plp1b, DMalpha2b, Danio rerio

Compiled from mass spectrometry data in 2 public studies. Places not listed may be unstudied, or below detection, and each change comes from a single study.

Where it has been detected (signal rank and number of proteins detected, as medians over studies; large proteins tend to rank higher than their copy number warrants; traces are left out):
medulla oblongata | #80 of 580 (1 study)
tectum and habenula | #120 of 720 (1 study)

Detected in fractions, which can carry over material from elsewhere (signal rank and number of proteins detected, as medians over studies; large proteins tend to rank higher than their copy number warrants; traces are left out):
brain, myelin | #8 of 480 (1 study)